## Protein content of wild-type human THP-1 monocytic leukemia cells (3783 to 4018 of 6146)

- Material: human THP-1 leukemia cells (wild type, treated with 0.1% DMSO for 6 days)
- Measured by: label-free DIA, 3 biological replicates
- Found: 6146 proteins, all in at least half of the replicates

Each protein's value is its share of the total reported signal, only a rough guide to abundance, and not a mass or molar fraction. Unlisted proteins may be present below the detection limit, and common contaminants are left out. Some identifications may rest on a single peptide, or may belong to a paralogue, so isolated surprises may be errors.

3783. STXBP5 – Syntaxin-binding protein 5 [Q5T5C0]  19 ppm
3784. AP4B1 – AP-4 complex subunit beta-1 [Q9Y6B7]  19 ppm
3785. IMP3 – U3 small nucleolar ribonucleoprotein protein IMP3 [Q9NV31]  19 ppm
3786. HLTF – Helicase-like transcription factor [Q14527]  19 ppm
3787. LUC7L – Putative RNA-binding protein Luc7-like 1 [Q9NQ29]  19 ppm
3788. GPATCH8 – G patch domain-containing protein 8 [Q9UKJ3]  19 ppm
3789. USP22 – Ubiquitin carboxyl-terminal hydrolase 22 [Q9UPT9]  19 ppm
3790. CCNB2 – G2/mitotic-specific cyclin-B2 [O95067]  19 ppm
3791. EIPR1 – EARP and GARP complex-interacting protein 1 [Q53HC9]  19 ppm
3792. ARID4A – AT-rich interactive domain-containing protein 4A [P29374]  19 ppm
3793. TRMT5 – tRNA (guanine(37)-N(1))-methyltransferase [Q32P41]  19 ppm
3794. TRIM59 – Tripartite motif-containing protein 59 [Q8IWR1]  19 ppm
3795. BARD1 – BRCA1-associated RING domain protein 1 [Q99728]  19 ppm
3796. SPINT1 – Kunitz-type protease inhibitor 1 [O43278]  19 ppm
3797. FMR1 – Fragile X messenger ribonucleoprotein 1 [Q06787]  18 ppm
3798. POLR2I – DNA-directed RNA polymerase II subunit RPB9 [P36954]  18 ppm
3799. TMEM106B – Transmembrane protein 106B [Q9NUM4]  18 ppm
3800. KMT2B – Histone-lysine N-methyltransferase 2B [Q9UMN6]  18 ppm
3801. ZNF146 – Zinc finger protein OZF [Q15072]  18 ppm
3802. TMEM87A – Transmembrane protein 87A [Q8NBN3]  18 ppm
3803. RALBP1 – RalA-binding protein 1 [Q15311]  18 ppm
3804. TIPIN – TIMELESS-interacting protein [Q9BVW5]  18 ppm
3805. CLPB – Mitochondrial disaggregase [Q9H078]  18 ppm
3806. ABCD1 – ATP-binding cassette sub-family D member 1 [P33897]  18 ppm
3807. DMAP1 – DNA methyltransferase 1-associated protein 1 [Q9NPF5]  18 ppm
3808. MMTAG2 – Multiple myeloma tumor-associated protein 2 [Q9BU76]  18 ppm
3809. CUL5 – Cullin-5 [Q93034]  18 ppm
3810. STAMBP – STAM-binding protein [O95630]  18 ppm
3811. NTHL1 – Endonuclease III-like protein 1 [P78549]  18 ppm
3812. SV2A – Synaptic vesicle glycoprotein 2A [Q7L0J3]  18 ppm
3813. TBC1D10B – TBC1 domain family member 10B [Q4KMP7]  18 ppm
3814. SMARCAD1 – SWI/SNF-related matrix-associated actin-dependent regulator of chromatin subfamily A containing DEAD/H box 1 [Q9H4L7]  18 ppm
3815. CCNT2 – Cyclin-T2 [O60583]  18 ppm
3816. DCAKD – Dephospho-CoA kinase domain-containing protein [Q8WVC6]  18 ppm
3817. PODXL – Podocalyxin [O00592]  18 ppm
3818. ADISSP – Adipose-secreted signaling protein [Q9GZN8]  18 ppm
3819. ARFGEF1 – Brefeldin A-inhibited guanine nucleotide-exchange protein 1 [Q9Y6D6]  18 ppm
3820. VPS33B – Vacuolar protein sorting-associated protein 33B [Q9H267]  18 ppm
3821. CXorf38 – Uncharacterized protein CXorf38 [Q8TB03]  18 ppm
3822. SPAG5 – Sperm-associated antigen 5 [Q96R06]  18 ppm
3823. TNPO2 – Transportin-2 [O14787]  18 ppm
3824. MMAB – Corrinoid adenosyltransferase MMAB [Q96EY8]  18 ppm
3825. PIK3CG – Phosphatidylinositol 4,5-bisphosphate 3-kinase catalytic subunit gamma isoform [P48736]  18 ppm
3826. DUSP12 – Dual specificity protein phosphatase 12 [Q9UNI6]  18 ppm
3827. ZNF598 – E3 ubiquitin-protein ligase ZNF598 [Q86UK7]  18 ppm
3828. MTR – Methionine synthase [Q99707]  18 ppm
3829. BCS1L – Mitochondrial chaperone BCS1 [Q9Y276]  18 ppm
3830. ZC3H7A – Zinc finger CCCH domain-containing protein 7A [Q8IWR0]  18 ppm
3831. RABAC1 – Prenylated Rab acceptor protein 1 [Q9UI14]  18 ppm
3832. RHOF – Rho-related GTP-binding protein RhoF [Q9HBH0]  18 ppm
3833. CD82 – CD82 antigen [P27701]  18 ppm
3834. SIGLEC8 – Sialic acid-binding Ig-like lectin 8 [Q9NYZ4]  18 ppm
3835. MACROD2 – ADP-ribose glycohydrolase MACROD2 [A1Z1Q3]  18 ppm
3836. CRAT – Carnitine O-acetyltransferase [P43155]  18 ppm
3837. DHRS7B – Dehydrogenase/reductase SDR family member 7B [Q6IAN0]  18 ppm
3838. RETREG3 – Reticulophagy regulator 3 [Q86VR2]  18 ppm
3839. POLR2M  18 ppm
3840. TRAF2 – TNF receptor-associated factor 2 [Q12933]  18 ppm
3841. DGKA – Diacylglycerol kinase alpha [P23743]  18 ppm
3842. DDX49 – Probable ATP-dependent RNA helicase DDX49 [Q9Y6V7]  18 ppm
3843. MARS2 – Methionine--tRNA ligase, mitochondrial [Q96GW9]  18 ppm
3844. DTD1 – D-aminoacyl-tRNA deacylase 1 [Q8TEA8]  18 ppm
3845. RBCK1 – RanBP-type and C3HC4-type zinc finger-containing protein 1 [Q9BYM8]  18 ppm
3846. RIC3 – Protein RIC-3 [Q7Z5B4]  18 ppm
3847. ANKS1A – Ankyrin repeat and SAM domain-containing protein 1A [Q92625]  18 ppm
3848. YJU2 – Splicing factor YJU2 [Q9BW85]  18 ppm
3849. COPS7A – COP9 signalosome complex subunit 7a [Q9UBW8]  18 ppm
3850. ENPP4 – Bis(5'-adenosyl)-triphosphatase ENPP4 [Q9Y6X5]  18 ppm
3851. PECR – Peroxisomal trans-2-enoyl-CoA reductase [Q9BY49]  18 ppm
3852. STX11 – Syntaxin-11 [O75558]  18 ppm
3853. ARFIP2 – Arfaptin-2 [P53365]  18 ppm
3854. PDXP – Chronophin [Q96GD0]  18 ppm
3855. BECN1 – Beclin-1 [Q14457]  18 ppm
3856. EGFL7 – Epidermal growth factor-like protein 7 [Q9UHF1]  18 ppm
3857. C8orf48 – Uncharacterized protein C8orf48 [Q96LL4]  18 ppm
3858. SUOX – Sulfite oxidase, mitochondrial [P51687]  18 ppm
3859. MAP4K5 – Mitogen-activated protein kinase kinase kinase kinase 5 [Q9Y4K4]  18 ppm
3860. INTS2 – Integrator complex subunit 2 [Q9H0H0]  18 ppm
3861. ZNRF2 – E3 ubiquitin-protein ligase ZNRF2 [Q8NHG8]  18 ppm
3862. PUM2 – Pumilio homolog 2 [Q8TB72]  18 ppm
3863. ADAMTS13 – A disintegrin and metalloproteinase with thrombospondin motifs 13 [Q76LX8]  18 ppm
3864. STX8 – Syntaxin-8 [Q9UNK0]  18 ppm
3865. TIA1 – Cytotoxic granule associated RNA binding protein TIA1 [P31483]  18 ppm
3866. HPCAL1 – Hippocalcin-like protein 1 [P37235]  18 ppm
3867. EXOSC2 – Exosome complex component RRP4 [Q13868]  18 ppm
3868. SERPINB10 – Serpin B10 [P48595]  18 ppm
3869. LOC122455342 – Uncharacterized protein  18 ppm
3870. CLASRP – CLK4-associating serine/arginine rich protein [Q8N2M8]  18 ppm
3871. GGT1 – Glutathione hydrolase 1 proenzyme [P19440]  18 ppm
3872. JMJD4 – 2-oxoglutarate and iron-dependent oxygenase JMJD4 [Q9H9V9]  18 ppm
3873. SPTY2D1 – Protein SPT2 homolog [Q68D10]  18 ppm
3874. WRNIP1 – ATPase WRNIP1 [Q96S55]  18 ppm
3875. PFDN5 – Prefoldin subunit 5 [Q99471]  18 ppm
3876. LENG1 – Leukocyte receptor cluster member 1 [Q96BZ8]  18 ppm
3877. GNA15 – Guanine nucleotide-binding protein subunit alpha-15 [P30679]  18 ppm
3878. GAPT – Protein GAPT [Q8N292]  18 ppm
3879. SNIP1 – Smad nuclear-interacting protein 1 [Q8TAD8]  18 ppm
3880. ZG16B – Pancreatic adenocarcinoma up-regulated factor [Q96DA0]  17 ppm
3881. ISOC1 – Isochorismatase domain-containing protein 1 [Q96CN7]  17 ppm
3882. POLB – DNA polymerase beta [P06746]  17 ppm
3883. DDX55 – ATP-dependent RNA helicase DDX55 [Q8NHQ9]  17 ppm
3884. BCAT1 – Branched-chain-amino-acid aminotransferase, cytosolic [P54687]  17 ppm
3885. MLKL – Mixed lineage kinase domain-like protein [Q8NB16]  17 ppm
3886. NRAS – GTPase NRas [P01111]  17 ppm
3887. CETN2 – Centrin-2 [P41208]  17 ppm
3888. DHX57 – Putative ATP-dependent RNA helicase DHX57 [Q6P158]  17 ppm
3889. CNEP1R1 – Nuclear envelope phosphatase-regulatory subunit 1 [Q8N9A8]  17 ppm
3890. KNOP1 – Lysine-rich nucleolar protein 1 [Q1ED39]  17 ppm
3891. VPS18 – Vacuolar protein sorting-associated protein 18 homolog [Q9P253]  17 ppm
3892. RRP36 – Ribosomal RNA processing protein 36 homolog [Q96EU6]  17 ppm
3893. STX5 – Syntaxin-5 [Q13190]  17 ppm
3894. PEA15 – Astrocytic phosphoprotein PEA-15 [Q15121]  17 ppm
3895. PTGR3 – Prostaglandin reductase 3 [Q8N4Q0]  17 ppm
3896. PAAF1 – Proteasomal ATPase-associated factor 1 [Q9BRP4]  17 ppm
3897. CDKAL1 – Threonylcarbamoyladenosine tRNA methylthiotransferase [Q5VV42]  17 ppm
3898. FASTKD1 – FAST kinase domain-containing protein 1, mitochondrial [Q53R41]  17 ppm
3899. YEATS4 – YEATS domain-containing protein 4 [O95619]  17 ppm
3900. HECTD3 – E3 ubiquitin-protein ligase HECTD3 [Q5T447]  17 ppm
3901. NAIP – Baculoviral IAP repeat-containing protein 1 [Q13075]  17 ppm
3902. PCYOX1L – Prenylcysteine oxidase 1-like [Q8NBM8]  17 ppm
3903. GLYCTK – Glycerate kinase [Q8IVS8]  17 ppm
3904. AGPAT1 – 1-acyl-sn-glycerol-3-phosphate acyltransferase alpha [Q99943]  17 ppm
3905. NOL8 – Nucleolar protein 8 [Q76FK4]  17 ppm
3906. SINHCAF – SIN3-HDAC complex-associated factor [Q9NP50]  17 ppm
3907. PSEN1 – Presenilin-1 [P49768]  17 ppm
3908. CFHR5 – Complement factor H-related protein 5 [Q9BXR6]  17 ppm
3909. CCDC86 – Coiled-coil domain-containing protein 86 [Q9H6F5]  17 ppm
3910. PAIP2 – Polyadenylate-binding protein-interacting protein 2 [Q9BPZ3]  17 ppm
3911. AAK1 – AP2-associated protein kinase 1 [Q2M2I8]  17 ppm
3912. GOPC – Golgi-associated PDZ and coiled-coil motif-containing protein [Q9HD26]  17 ppm
3913. GMNN – Geminin [O75496]  17 ppm
3914. MFSD1 – Lysosomal dipeptide transporter MFSD1 [Q9H3U5]  17 ppm
3915. UQCC2 – Ubiquinol-cytochrome c reductase complex assembly factor 2 [Q9BRT2]  17 ppm
3916. SERINC1 – Serine incorporator 1 [Q9NRX5]  17 ppm
3917. DTX3L – E3 ubiquitin-protein ligase DTX3L [Q8TDB6]  17 ppm
3918. ALAD – Delta-aminolevulinic acid dehydratase [P13716]  17 ppm
3919. RABEPK – Rab9 effector protein with kelch motifs [Q7Z6M1]  17 ppm
3920. RAP1B – Ras-related protein Rap-1b [P61224]  17 ppm
3921. ZCCHC9 – Zinc finger CCHC domain-containing protein 9 [Q8N567]  17 ppm
3922. TXNRD2 – Thioredoxin reductase 2, mitochondrial [Q9NNW7]  17 ppm
3923. PTGS1 – Prostaglandin G/H synthase 1 [P23219]  17 ppm
3924. SELENOF – Selenoprotein F [O60613]  17 ppm
3925. SRA1 – Steroid receptor RNA activator 1 [Q9HD15]  17 ppm
3926. USP19 – Ubiquitin carboxyl-terminal hydrolase 19 [O94966]  17 ppm
3927. GXYLT1 – Glucoside xylosyltransferase 1 [Q4G148]  17 ppm
3928. S100A12 – Protein S100-A12 [P80511]  17 ppm
3929. DDIAS – DNA damage-induced apoptosis suppressor protein [Q8IXT1]  17 ppm
3930. MEFV – Pyrin [O15553]  17 ppm
3931. UBR5 – E3 ubiquitin-protein ligase UBR5 [O95071]  17 ppm
3932. BCL10 – B-cell lymphoma/leukemia 10 [O95999]  17 ppm
3933. GINS1 – DNA replication complex GINS protein PSF1 [Q14691]  17 ppm
3934. UBE2E2 – Ubiquitin-conjugating enzyme E2 E2 [Q96LR5]  17 ppm
3935. ATG12 – Ubiquitin-like protein ATG12 [O94817]  17 ppm
3936. ECD – Protein ecdysoneless homolog [O95905]  17 ppm
3937. HMOX1 – Heme oxygenase 1 [P09601]  17 ppm
3938. ATP6V0A1 – V-type proton ATPase 116 kDa subunit a 1 [Q93050]  17 ppm
3939. LZIC – Protein LZIC [Q8WZA0]  17 ppm
3940. DPAGT1 – UDP-N-acetylglucosamine--dolichyl-phosphate N-acetylglucosaminephosphotransferase [Q9H3H5]  17 ppm
3941. RNF133 – E3 ubiquitin-protein ligase RNF133 [Q8WVZ7]  17 ppm
3942. BIRC6 – Dual E2 ubiquitin-conjugating enzyme/E3 ubiquitin-protein ligase BIRC6 [Q9NR09]  17 ppm
3943. CALCOCO2 – Calcium-binding and coiled-coil domain-containing protein 2 [Q13137]  17 ppm
3944. TMEM69 – Transmembrane protein 69 [Q5SWH9]  17 ppm
3945. SREK1 – Splicing regulatory glutamine/lysine-rich protein 1 [Q8WXA9]  17 ppm
3946. UBE2V1 – Ubiquitin-conjugating enzyme E2 variant 1 [Q13404]  17 ppm
3947. ERC1 – ELKS/Rab6-interacting/CAST family member 1 [Q8IUD2]  17 ppm
3948. BRPF1 – Peregrin [P55201]  17 ppm
3949. COX17 – Cytochrome c oxidase copper chaperone [Q14061]  17 ppm
3950. PIP4P1 – Type 1 phosphatidylinositol 4,5-bisphosphate 4-phosphatase [Q86T03]  17 ppm
3951. SIAE – Sialate O-acetylesterase [Q9HAT2]  17 ppm
3952. MED25 – Mediator of RNA polymerase II transcription subunit 25 [Q71SY5]  17 ppm
3953. MFN2 – Mitofusin-2 [O95140]  17 ppm
3954. ME1 – NADP-dependent malic enzyme [P48163]  17 ppm
3955. DCTN5 – Dynactin subunit 5 [Q9BTE1]  17 ppm
3956. TMEM258 – Dolichyl-diphosphooligosaccharide--protein glycosyltransferase subunit TMEM258 [P61165]  17 ppm
3957. CEP131 – Centrosomal protein of 131 kDa [Q9UPN4]  17 ppm
3958. THBD – Thrombomodulin [P07204]  16 ppm
3959. OXSM – 3-oxoacyl-[acyl-carrier-protein] synthase, mitochondrial [Q9NWU1]  16 ppm
3960. MMP3 – Stromelysin-1 [P08254]  16 ppm
3961. COMMD6 – COMM domain-containing protein 6 [Q7Z4G1]  16 ppm
3962. SPICE1 – Spindle and centriole-associated protein 1 [Q8N0Z3]  16 ppm
3963. REL – Proto-oncogene c-Rel [Q04864]  16 ppm
3964. PPM1F – Protein phosphatase 1F [P49593]  16 ppm
3965. NSUN3 – tRNA (cytosine(34)-C(5))-methyltransferase, mitochondrial [Q9H649]  16 ppm
3966. DOCK11 – Dedicator of cytokinesis protein 11 [Q5JSL3]  16 ppm
3967. PBX3 – Pre-B-cell leukemia transcription factor 3 [P40426]  16 ppm
3968. MEAF6 – Chromatin modification-related protein MEAF6 [Q9HAF1]  16 ppm
3969. MAPRE3 – Microtubule-associated protein RP/EB family member 3 [Q9UPY8]  16 ppm
3970. TRAPPC3 – Trafficking protein particle complex subunit 3 [O43617]  16 ppm
3971. GGA1 – ADP-ribosylation factor-binding protein GGA1 [Q9UJY5]  16 ppm
3972. ZNHIT2 – Zinc finger HIT domain-containing protein 2 [Q9UHR6]  16 ppm
3973. EURL – Protein EURL homolog [Q9NYK6]  16 ppm
3974. ORC3 – Origin recognition complex subunit 3 [Q9UBD5]  16 ppm
3975. FIBP – Acidic fibroblast growth factor intracellular-binding protein [O43427]  16 ppm
3976. DPYD – Dihydropyrimidine dehydrogenase [NADP(+)] [Q12882]  16 ppm
3977. BNIP1 – Vesicle transport protein SEC20 [Q12981]  16 ppm
3978. PPIL2 – RING-type E3 ubiquitin-protein ligase PPIL2 [Q13356]  16 ppm
3979. OGDHL – 2-oxoglutarate dehydrogenase-like, mitochondrial [Q9ULD0]  16 ppm
3980. WDR48 – WD repeat-containing protein 48 [Q8TAF3]  16 ppm
3981. HUS1 – Checkpoint protein HUS1 [O60921]  16 ppm
3982. DLG2 – Disks large homolog 2 [Q15700]  16 ppm
3983. ATR – Serine/threonine-protein kinase ATR [Q13535]  16 ppm
3984. RNF2 – E3 ubiquitin-protein ligase RING2 [Q99496]  16 ppm
3985. KIN – DNA/RNA-binding protein KIN17 [O60870]  16 ppm
3986. PI4K2A – Phosphatidylinositol 4-kinase type 2-alpha [Q9BTU6]  16 ppm
3987. TDP2 – Tyrosyl-DNA phosphodiesterase 2 [O95551]  16 ppm
3988. NAP1L2 – Nucleosome assembly protein 1-like 2 [Q9ULW6]  16 ppm
3989. NSUN6 – tRNA (cytosine(72)-C(5))-methyltransferase NSUN6 [Q8TEA1]  16 ppm
3990. TMED1 – Transmembrane emp24 domain-containing protein 1 [Q13445]  16 ppm
3991. PEX14 – Peroxisomal membrane protein PEX14 [O75381]  16 ppm
3992. MED27 – Mediator of RNA polymerase II transcription subunit 27 [Q6P2C8]  16 ppm
3993. SCAF1 – Splicing factor, arginine/serine-rich 19 [Q9H7N4]  16 ppm
3994. ZNF131 – Zinc finger protein 131 [P52739]  16 ppm
3995. PRDM8 – PR domain zinc finger protein 8 [Q9NQV8]  16 ppm
3996. YIPF4 – Protein YIPF4 [Q9BSR8]  16 ppm
3997. POLR1D  16 ppm
3998. USE1 – Vesicle transport protein USE1 [Q9NZ43]  16 ppm
3999. FAM133B – Protein FAM133B [Q5BKY9]  16 ppm
4000. PRKCB – Protein kinase C beta type [P05771]  16 ppm
4001. N4BP1 – NEDD4-binding protein 1 [O75113]  16 ppm
4002. CDK12 – Cyclin-dependent kinase 12 [Q9NYV4]  16 ppm
4003. SENP3 – Sentrin-specific protease 3 [Q9H4L4]  16 ppm
4004. PHF8 – Histone lysine demethylase PHF8 [Q9UPP1]  16 ppm
4005. NEK6 – Serine/threonine-protein kinase Nek6 [Q9HC98]  16 ppm
4006. SYNGR1 – Synaptogyrin-1 [O43759]  16 ppm
4007. MCAT – Malonyl-CoA-acyl carrier protein transacylase, mitochondrial [Q8IVS2]  16 ppm
4008. SMG8 – Nonsense-mediated mRNA decay factor SMG8 [Q8ND04]  16 ppm
4009. SYNGR4 – Synaptogyrin-4 [O95473]  16 ppm
4010. HSPA2 – Heat shock-related 70 kDa protein 2 [P54652]  16 ppm
4011. CRIPT – Cysteine-rich PDZ-binding protein [Q9P021]  16 ppm
4012. SNF8 – Vacuolar-sorting protein SNF8 [Q96H20]  16 ppm
4013. RXRB – Retinoic acid receptor RXR-beta [P28702]  16 ppm
4014. CBS – Cystathionine beta-synthase [P35520]  16 ppm
4015. GNPDA2 – Glucosamine-6-phosphate deaminase 2 [Q8TDQ7]  16 ppm
4016. YIF1B – Protein YIF1B [Q5BJH7]  16 ppm
4017. RAB33A – Ras-related protein Rab-33A [Q14088]  16 ppm
4018. PCIF1 – mRNA (2'-O-methyladenosine-N(6)-)-methyltransferase [Q9H4Z3]  16 ppm